Title: Fjoh_2451 6-phosphogluconolactonase, Flavobacterium johnsoniae [A5FH49]

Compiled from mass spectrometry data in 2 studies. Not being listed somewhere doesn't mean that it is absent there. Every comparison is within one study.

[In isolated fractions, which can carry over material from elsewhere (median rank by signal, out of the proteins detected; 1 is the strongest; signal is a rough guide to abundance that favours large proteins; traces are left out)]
- cultured cells, culture medium [no. 170 of 1200 (1 study)]
- cultured cells, soluble fraction [no. 340 of 2400 (1 study)]
- cultured cells, outer membrane [no. 450 of 1800 (1 study)]